== DNA topoisomerase 1 (topA) in Bacteroides thetaiotaomicron ==

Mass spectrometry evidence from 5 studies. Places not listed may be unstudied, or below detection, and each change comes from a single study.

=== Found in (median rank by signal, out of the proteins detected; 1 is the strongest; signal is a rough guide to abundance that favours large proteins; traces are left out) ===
• cultured cells  no. 390 of 1900 (4 studies, 190 to 560)
• cultured cells (Bacteroides thetaiotaomicron with Agathobacter rectalis)  no. 460 of 2000 (1 study)

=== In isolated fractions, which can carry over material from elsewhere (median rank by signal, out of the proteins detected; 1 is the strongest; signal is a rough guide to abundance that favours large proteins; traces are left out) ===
• cultured cells, membranes  no. 800 of 3200 (1 study)